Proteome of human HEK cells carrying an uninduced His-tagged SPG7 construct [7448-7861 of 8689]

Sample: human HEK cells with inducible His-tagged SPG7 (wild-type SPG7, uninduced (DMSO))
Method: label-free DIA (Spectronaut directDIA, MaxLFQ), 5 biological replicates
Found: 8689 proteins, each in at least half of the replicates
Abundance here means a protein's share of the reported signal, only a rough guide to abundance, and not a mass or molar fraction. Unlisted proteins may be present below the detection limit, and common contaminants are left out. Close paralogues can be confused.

rank	symbol	accession	amount (ppm)	seen_in
7448	HDAC7	Q8WUI4	1.8	5/5
7449	MED12L	Q86YW9	1.8	5/5
7450	COL6A1	P12109	1.8	5/5
7451	ZIK1	Q3SY52	1.8	5/5
7452	PLEKHA8	Q96JA3	1.8	5/5
7453	EGLN2	Q96KS0	1.8	5/5
7454	MXD1	Q05195	1.8	4/5
7455	GMCL1	Q96IK5	1.8	5/5
7456	KMT2E	Q8IZD2	1.8	5/5
7457	MFSD9	Q8NBP5	1.8	5/5
7458	SLC25A38	Q96DW6	1.8	5/5
7459	SOBP	A7XYQ1	1.8	5/5
7460	RNF149	Q8NC42	1.8	5/5
7461	RAI2	Q9Y5P3	1.8	5/5
7462	LRRC28	Q86X40	1.8	5/5
7463	ZFP90	Q8TF47	1.8	5/5
7464	GFRA1	P56159	1.8	5/5
7465	GAB2	Q9UQC2	1.8	5/5
7466	NDST2	P52849	1.7	5/5
7467	CC2D2A	Q9P2K1	1.7	5/5
7468	ZNF174	Q15697	1.7	5/5
7469	NANP	Q8TBE9	1.7	5/5
7470	STOML1	Q9UBI4	1.7	5/5
7471	SAP30	O75446	1.7	5/5
7472	CTDSPL	O15194	1.7	5/5
7473	ASB1	Q9Y576	1.7	5/5
7474	RWDD2B	P57060	1.7	5/5
7475	PEX13	Q92968	1.7	4/5
7476	ZNF777	Q9ULD5	1.7	5/5
7477	SFI1	A8K8P3	1.7	5/5
7478	SLC25A40	Q8TBP6	1.7	5/5
7479	SLF2	Q8IX21	1.7	5/5
7480	CRAT	P43155	1.7	5/5
7481	ZNF586	Q9NXT0	1.7	4/5
7482	ADGRL3	Q9HAR2	1.7	5/5
7483	FAM161A	Q3B820	1.7	5/5
7484	ATXN7L1	Q9ULK2	1.7	5/5
7485	SLC22A23	A1A5C7	1.7	5/5
7486	ADCY3	O60266	1.7	5/5
7487	CINP	Q9BW66	1.7	5/5
7488	MMAA	Q8IVH4	1.7	5/5
7489	ENDOD1	O94919	1.7	5/5
7490	FLT1	P17948	1.7	5/5
7491	KBTBD4	Q9NVX7	1.7	5/5
7492	PRNP	P04156	1.7	5/5
7493	PIK3CB	P42338	1.7	5/5
7494	SNX16	P57768	1.7	5/5
7495	DNAJC12	Q9UKB3	1.7	5/5
7496	FGD6	Q6ZV73	1.7	5/5
7497	BDP1	A6H8Y1	1.7	5/5
7498	ELAC1	Q9H777	1.7	5/5
7499	ABCA5	Q8WWZ7	1.7	5/5
7500	AREL1	O15033	1.7	5/5
7501	ZNF808	Q8N4W9	1.7	5/5
7502	ZNF280B	Q86YH2	1.7	5/5
7503	NFKBIA	P25963	1.7	5/5
7504	AKT3	Q9Y243	1.7	5/5
7505	EID2	Q8N6I1	1.7	5/5
7506	LDAH	Q9H6V9	1.7	5/5
7507	SP9	P0CG40	1.7	5/5
7508	ARSK	Q6UWY0	1.7	5/5
7509	POMT2	Q9UKY4	1.7	5/5
7510	MCM9	Q9NXL9	1.7	5/5
7511	LRRC49	Q8IUZ0	1.7	5/5
7512	E2F8	A0AVK6	1.7	5/5
7513	HSPG2	P98160	1.7	5/5
7514	SLC35B3	Q9H1N7	1.7	3/5
7515	ZNF518A	Q6AHZ1	1.7	5/5
7516	HDAC5	Q9UQL6	1.7	5/5
7517	PACSIN1	Q9BY11	1.7	5/5
7518	MAGEB6	Q8N7X4	1.7	5/5
7519	TRAPPC5	Q8IUR0	1.7	5/5
7520	GZF1	Q9H116	1.7	5/5
7521	COMTD1	Q86VU5	1.7	5/5
7522	PRICKLE1	Q96MT3	1.7	5/5
7523	CACNA2D2	Q9NY47	1.7	5/5
7524	ACVR1	Q04771	1.7	5/5
7525	TET1	Q8NFU7	1.7	5/5
7526	LRP11	Q86VZ4	1.7	5/5
7527	FRAS1	Q86XX4	1.7	5/5
7528	IL18R1	Q13478	1.7	5/5
7529	PLAT	P00750	1.7	5/5
7530	ONECUT3	O60422	1.7	5/5
7531	CHPF	Q8IZ52	1.7	5/5
7532	ABRACL	Q9P1F3	1.7	5/5
7533	RUNX2	Q13950	1.7	5/5
7534	FBXO33	Q7Z6M2	1.7	5/5
7535	ZRANB1	Q9UGI0	1.7	5/5
7536	ZNF354A	O60765	1.7	5/5
7537	NDUFAF6	Q330K2	1.7	5/5
7538	ABHD13	Q7L211	1.7	5/5
7539	TSPAN10	Q9H1Z9	1.7	5/5
7540	ACOT2	P49753	1.7	5/5
7541	ABHD18	Q0P651	1.7	5/5
7542	RNASEH2C	Q8TDP1	1.7	5/5
7543	GFI1	Q99684	1.7	5/5
7544	APH1B	Q8WW43	1.7	5/5
7545	OSBPL5	Q9H0X9	1.7	5/5
7546	KCNQ5	Q9NR82	1.7	5/5
7547	POLQ	O75417	1.7	5/5
7548	ROBO2	Q9HCK4	1.7	5/5
7549	P4HTM	Q9NXG6	1.7	5/5
7550	RIPK4	P57078	1.6	5/5
7551	FAM171A1	Q5VUB5	1.6	5/5
7552	IRS2	Q9Y4H2	1.6	5/5
7553	UNKL	Q9H9P5	1.6	5/5
7554	ACE	P12821	1.6	4/5
7555	SLC25A19	Q9HC21	1.6	5/5
7556	SERPINE2	P07093	1.6	5/5
7557	STK40	Q8N2I9	1.6	5/5
7558	CCDC90B	Q9GZT6	1.6	5/5
7559	TAF4B	Q92750	1.6	5/5
7560	RTN4R	Q9BZR6	1.6	5/5
7561	MCRIP2	Q9BUT9	1.6	5/5
7562	B3GNTL1	Q67FW5	1.6	5/5
7563	FAT3	Q8TDW7	1.6	5/5
7564	CCSER2	Q9H7U1	1.6	5/5
7565	VAMP2	P63027	1.6	5/5
7566	NPTX2	P47972	1.6	5/5
7567	KDELR1	P24390	1.6	5/5
7568	ARC	Q7LC44	1.6	5/5
7569	ZNF600	Q6ZNG1	1.6	5/5
7570	GPAM	Q9HCL2	1.6	5/5
7571	ZNF775	Q96BV0	1.6	5/5
7572	TGM2	P21980	1.6	5/5
7573	JMJD8	Q96S16	1.6	5/5
7574	C2CD4C	Q8TF44	1.6	5/5
7575	MINDY4	Q4G0A6	1.6	5/5
7576	SPATA24	Q86W54	1.6	5/5
7577	IFFO2	Q5TF58	1.6	5/5
7578	HIVEP1	P15822	1.6	5/5
7579	LENG8	Q96PV6	1.6	5/5
7580	H1-6	P22492	1.6	5/5
7581	CYTH2	Q99418	1.6	5/5
7582	TNFAIP3	P21580	1.6	5/5
7583	ZNF225	Q9UK10	1.6	5/5
7584	RFESD	Q8TAC1	1.6	5/5
7585	ZNF195	O14628	1.6	5/5
7586	PJA1	Q8NG27	1.6	5/5
7587	FBXL4	Q9UKA2	1.6	5/5
7588	KIAA0586	Q9BVV6	1.6	5/5
7589	RFT1	Q96AA3	1.6	5/5
7590	FHOD3	Q2V2M9	1.6	5/5
7591	ZNF142	P52746	1.6	5/5
7592	RPL34	P49207	1.6	5/5
7593	MIB2	Q96AX9	1.6	5/5
7594	BACH2	Q9BYV9	1.6	5/5
7595	TRPT1	Q86TN4	1.6	5/5
7596	NFATC4	Q14934	1.6	4/5
7597	WNT5A	P41221	1.6	5/5
7598	ZNF628	Q5EBL2	1.6	5/5
7599	USP53	Q70EK8	1.6	5/5
7600	OIP5	O43482	1.6	5/5
7601	TNC	P24821	1.6	5/5
7602	TTC39B	Q5VTQ0	1.6	5/5
7603	CYHR1	Q6ZMK1	1.6	5/5
7604	TGFB1	P01137	1.6	5/5
7605	TRIM62	Q9BVG3	1.6	5/5
7606	DENND2B	P78524	1.6	5/5
7607	RIC1	Q4ADV7	1.6	5/5
7608	NKX2-4	Q9H2Z4	1.6	5/5
7609	FANCC	Q00597	1.6	5/5
7610	GSTO2	Q9H4Y5	1.6	5/5
7611	USP6NL	Q92738	1.6	5/5
7612	KCTD20	Q7Z5Y7	1.6	5/5
7613	KIF26B	Q2KJY2	1.6	5/5
7614	WIPF3	A6NGB9	1.6	5/5
7615	ARHGAP33	O14559	1.6	5/5
7616	ABCA2	Q9BZC7	1.6	5/5
7617	CDK19	Q9BWU1	1.6	5/5
7618	GABPB2	Q8TAK5	1.6	5/5
7619	MAFK	O60675	1.6	5/5
7620	ENTPD5	O75356	1.6	5/5
7621	TTC9C	Q8N5M4	1.6	5/5
7622	THAP10	Q9P2Z0	1.6	5/5
7623	DCAF12	Q5T6F0	1.6	5/5
7624	LCORL	Q8N3X6	1.6	5/5
7625	ZKSCAN4	Q969J2	1.6	5/5
7626	TMEM63C	Q9P1W3	1.6	5/5
7627	DOLK	Q9UPQ8	1.6	5/5
7628	TTBK2	Q6IQ55	1.5	5/5
7629	IQCE	Q6IPM2	1.5	5/5
7630	HOXC9	P31274	1.5	5/5
7631	TBX3	O15119	1.5	5/5
7632	MBOAT1	Q6ZNC8	1.5	5/5
7633	RASSF7	Q02833	1.5	5/5
7634	ABCC10	Q5T3U5	1.5	5/5
7635	LRRC8B	Q6P9F7	1.5	5/5
7636	ST3GAL5	Q9UNP4	1.5	5/5
7637	TBC1D16	Q8TBP0	1.5	5/5
7638	LGALS8	O00214	1.5	5/5
7639	KLHL29	Q96CT2	1.5	5/5
7640	TTC8	Q8TAM2	1.5	5/5
7641	LSM11	P83369	1.5	5/5
7642	MYPOP	Q86VE0	1.5	5/5
7643	ZNF71	Q9NQZ8	1.5	5/5
7644	EXO5	Q9H790	1.5	5/5
7645	RPS26	P62854	1.5	5/5
7646	DET1	Q7L5Y6	1.5	5/5
7647	ZRANB3	Q5FWF4	1.5	5/5
7648	IFIT1	P09914	1.5	5/5
7649	ZNF611	Q8N823	1.5	5/5
7650	DGKQ	P52824	1.5	5/5
7651	OSCP1	Q8WVF1	1.5	5/5
7652	IRS1	P35568	1.5	5/5
7653	GRID1	Q9ULK0	1.5	5/5
7654	FNIP1	Q8TF40	1.5	5/5
7655	SLC30A10	Q6XR72	1.5	5/5
7656	MAML2	Q8IZL2	1.5	5/5
7657	STEAP1	Q9UHE8	1.5	5/5
7658	CAPRIN2	Q6IMN6	1.5	5/5
7659	SSR1	P43307	1.5	4/5
7660	CCDC66	A2RUB6	1.5	5/5
7661	HECW2	Q9P2P5	1.5	5/5
7662	PRICKLE3	O43900	1.5	5/5
7663	ZNF146	Q15072	1.5	5/5
7664	MYORG	Q6NSJ0	1.5	5/5
7665	ILDR2	Q71H61	1.5	5/5
7666	ZSWIM3	Q96MP5	1.5	5/5
7667	GPRASP1	Q5JY77	1.5	5/5
7668	CNTLN	Q9NXG0	1.5	5/5
7669	ZBED5	Q49AG3	1.5	5/5
7670	NRBF2	Q96F24	1.5	5/5
7671	TAF8	Q7Z7C8	1.5	5/5
7672	IKZF3	Q9UKT9	1.5	5/5
7673	PIGA	P37287	1.5	5/5
7674	ZNF93	P35789	1.5	5/5
7675	USP21	Q9UK80	1.5	5/5
7676	ALKBH6	Q3KRA9	1.5	5/5
7677	ZNF143	P52747	1.5	5/5
7678	ZNF608	Q9ULD9	1.5	5/5
7679	AP4S1	Q9Y587	1.5	5/5
7680	IFT70B	Q8N4P2	1.5	5/5
7681	ANKS6	Q68DC2	1.5	5/5
7682	VWA5B2	Q8N398	1.5	5/5
7683	DUSP7	Q16829	1.5	5/5
7684	ARID4A	P29374	1.5	5/5
7685	CPQ	Q9Y646	1.5	5/5
7686	KLF5	Q13887	1.5	5/5
7687	MYNN	Q9NPC7	1.5	5/5
7688	PRRX1	P54821	1.5	5/5
7689	PTRH1	Q86Y79	1.5	5/5
7690	RERG	Q96A58	1.5	5/5
7691	IFTAP	Q86VG3	1.5	4/5
7692	ANKRD49	Q8WVL7	1.5	5/5
7693	POLH	Q9Y253	1.5	5/5
7694	COQ4	Q9Y3A0	1.5	5/5
7695	GAMT	Q14353	1.5	5/5
7696	CECR2	Q9BXF3	1.5	5/5
7697	ZNF184	Q99676	1.5	5/5
7698	CRYL1	Q9Y2S2	1.5	5/5
7699	IL10RB	Q08334	1.5	5/5
7700	PARPBP	Q9NWS1	1.5	5/5
7701	ZNF235	Q14590	1.5	5/5
7702	PHYH	O14832	1.5	5/5
7703	SLCO3A1	Q9UIG8	1.5	5/5
7704	COL2A1	P02458	1.5	5/5
7705	ZNF296	Q8WUU4	1.5	5/5
7706	NGEF	Q8N5V2	1.5	5/5
7707	NUAK1	O60285	1.5	5/5
7708	CHST7	Q9NS84	1.5	4/5
7709	CDKL5	O76039	1.5	5/5
7710	DALRD3	Q5D0E6	1.5	5/5
7711	VPS9D1	Q9Y2B5	1.5	5/5
7712	C2CD3	Q4AC94	1.5	5/5
7713	BORA	Q6PGQ7	1.5	5/5
7714	ZNF14	P17017	1.5	5/5
7715	CSRNP2	Q9H175	1.5	4/5
7716	VCAN	P13611	1.5	5/5
7717	CLCN5	P51795	1.5	5/5
7718	PHYKPL	Q8IUZ5	1.5	4/5
7719	NIPAL3	Q6P499	1.4	5/5
7720	MAP3K11	Q16584	1.4	5/5
7721	PPP1R16A	Q96I34	1.4	5/5
7722	LRRTM4	Q86VH4	1.4	5/5
7723	KIF16B	Q96L93	1.4	5/5
7724	TBX2	Q13207	1.4	5/5
7725	DNAL1	Q4LDG9	1.4	4/5
7726	ENTREP3	P81408	1.4	5/5
7727	GPR108	Q9NPR9	1.4	5/5
7728	SYDE1	Q6ZW31	1.4	5/5
7729	CENPK	Q9BS16	1.4	5/5
7730	SPRED1	Q7Z699	1.4	5/5
7731	KMT5B	Q4FZB7	1.4	5/5
7732	SH3RF3	Q8TEJ3	1.4	5/5
7733	FAM13A	O94988	1.4	5/5
7734	GSTA4	O15217	1.4	5/5
7735	MAP9	Q49MG5	1.4	5/5
7736	CCM2	Q9BSQ5	1.4	5/5
7737	NPRL2	Q8WTW4	1.4	5/5
7738	METTL25B	Q96FB5	1.4	5/5
7739	KLHDC3	Q9BQ90	1.4	5/5
7740	PRADC1	Q9BSG0	1.4	4/5
7741	SFR1	Q86XK3	1.4	5/5
7742	FMNL3	Q8IVF7	1.4	5/5
7743	SFXN5	Q8TD22	1.4	5/5
7744	PLCD1	P51178	1.4	4/5
7745	IFT43	Q96FT9	1.4	5/5
7746	FNIP2	Q9P278	1.4	5/5
7747	AFG1L	Q8WV93	1.4	5/5
7748	SNAPC3	Q92966	1.4	5/5
7749	ARHGEF37	A1IGU5	1.4	5/5
7750	TINF2	Q9BSI4	1.4	5/5
7751	UCHL3	P15374	1.4	5/5
7752	PPP1R26	Q5T8A7	1.4	5/5
7753	DENND2C	Q68D51	1.4	5/5
7754	CCDC34	Q96HJ3	1.4	5/5
7755	KCNK10	P57789	1.4	5/5
7756	ZNF202	O95125	1.4	5/5
7757	ARHGAP28	Q9P2N2	1.4	5/5
7758	KLHDC9	Q8NEP7	1.4	5/5
7759	SEMA4F	O95754	1.4	4/5
7760	DEPDC5	O75140	1.4	5/5
7761	ITPKA	P23677	1.4	5/5
7762	PPP1R3E	Q9H7J1	1.4	5/5
7763	SRGAP3	O43295	1.4	5/5
7764	CRACR2A	Q9BSW2	1.4	5/5
7765	SETD1B	Q9UPS6	1.4	5/5
7766	FOSL2	P15408	1.4	5/5
7767	TOR2A	Q5JU69	1.4	5/5
7768	DGCR6L	Q9BY27	1.4	5/5
7769	RAB20	Q9NX57	1.4	5/5
7770	BTRC	Q9Y297	1.4	4/5
7771	RBL1	P28749	1.4	5/5
7772	DHRSX	Q8N5I4	1.4	5/5
7773	PLXNA2	O75051	1.4	5/5
7774	SPIN4	Q56A73	1.4	5/5
7775	GYG1	P46976	1.4	5/5
7776	CCDC125	Q86Z20	1.4	5/5
7777	KRIT1	O00522	1.4	5/5
7778	CLK4	Q9HAZ1	1.4	5/5
7779	PIK3C2B	O00750	1.4	5/5
7780	RNF6	Q9Y252	1.4	5/5
7781	PPP2R5B	Q15173	1.4	4/5
7782	ITGB5	P18084	1.4	4/5
7783	MICU3	Q86XE3	1.4	5/5
7784	BIN1	O00499	1.4	5/5
7785	MLF1	P58340	1.4	5/5
7786	ASTN1	O14525	1.4	4/5
7787	CEP85L	Q5SZL2	1.4	5/5
7788	ST7	Q9NRC1	1.4	5/5
7789	CPEB1	Q9BZB8	1.4	5/5
7790	PLAGL2	Q9UPG8	1.4	5/5
7791	ZBTB14	O43829	1.4	5/5
7792	ZNF805	Q5CZA5	1.4	5/5
7793	FBXL16	Q8N461	1.4	5/5
7794	ACACB	O00763	1.4	5/5
7795	ZNF607	Q96SK3	1.4	5/5
7796	DCBLD1	Q8N8Z6	1.4	5/5
7797	HSF2	Q03933	1.4	5/5
7798	CDK18	Q07002	1.4	5/5
7799	BTBD7	Q9P203	1.4	5/5
7800	WTIP	A6NIX2	1.4	5/5
7801	CLK1	P49759	1.4	5/5
7802	CNTRL	Q7Z7A1	1.4	5/5
7803	E2F7	Q96AV8	1.4	5/5
7804	RTN2	O75298	1.3	5/5
7805	CCDC85B	Q15834	1.3	5/5
7806	HSD17B11	Q8NBQ5	1.3	5/5
7807	LZTS3	O60299	1.3	5/5
7808	N4BP2L2	Q92802	1.3	5/5
7809	LRP12	Q9Y561	1.3	5/5
7810	SHARPIN	Q9H0F6	1.3	5/5
7811	PXN	P49023	1.3	5/5
7812	POP5	Q969H6	1.3	4/5
7813	TMEM39A	Q9NV64	1.3	5/5
7814	DPY19L4	Q7Z388	1.3	5/5
7815	ALKBH8	Q96BT7	1.3	5/5
7816	OXSM	Q9NWU1	1.3	5/5
7817	ARHGEF4	Q9NR80	1.3	5/5
7818	SYT7	O43581	1.3	5/5
7819	SH3BP5L	Q7L8J4	1.3	5/5
7820	CPLANE1	Q9H799	1.3	5/5
7821	TBC1D30	Q9Y2I9	1.3	5/5
7822	SSH1	Q8WYL5	1.3	5/5
7823	PDP1	Q9P0J1	1.3	5/5
7824	MYLK	Q15746	1.3	5/5
7825	POC1B	Q8TC44	1.3	5/5
7826	C2orf42	Q9NWW7	1.3	4/5
7827	CCNF	P41002	1.3	5/5
7828	FOXD2	O60548	1.3	5/5
7829	STOX2	Q9P2F5	1.3	5/5
7830	ALDOC	P09972	1.3	5/5
7831	ZNF74	Q16587	1.3	5/5
7832	CEP162	Q5TB80	1.3	5/5
7833	RETREG1	Q9H6L5	1.3	5/5
7834	ZNF394	Q53GI3	1.3	5/5
7835	IRF2	P14316	1.3	5/5
7836	SPPL3	Q8TCT6	1.3	5/5
7837	ZSWIM7	Q19AV6	1.3	5/5
7838	SNX33	Q8WV41	1.3	5/5
7839	INTS6L	Q5JSJ4	1.3	5/5
7840	SNAPC1	Q16533	1.3	5/5
7841	HOXD8	P13378	1.3	5/5
7842	FSD1L	Q9BXM9	1.3	5/5
7843	PRDM8	Q9NQV8	1.3	4/5
7844	MAD2L2	Q9UI95	1.3	5/5
7845	CSAD	Q9Y600	1.3	4/5
7846	PRIMPOL	Q96LW4	1.3	5/5
7847	NDNF	Q8TB73	1.3	5/5
7848	CDH7	Q9ULB5	1.3	5/5
7849	ZNF584	Q8IVC4	1.3	5/5
7850	HINT1	P49773	1.3	5/5
7851	ALDH1A3	P47895	1.3	5/5
7852	PARD3B	Q8TEW8	1.3	5/5
7853	SUV39H2	Q9H5I1	1.3	4/5
7854	ZNF407	Q9C0G0	1.3	5/5
7855	SPIRE2	Q8WWL2	1.3	5/5
7856	ZC3H6	P61129	1.3	5/5
7857	RHBDF2	Q6PJF5	1.3	5/5
7858	FAM110B	Q8TC76	1.3	5/5
7859	GET1	O00258	1.3	5/5
7860	ZNF224	Q9NZL3	1.3	5/5
7861	PIP4P2	Q8N4L2	1.3	5/5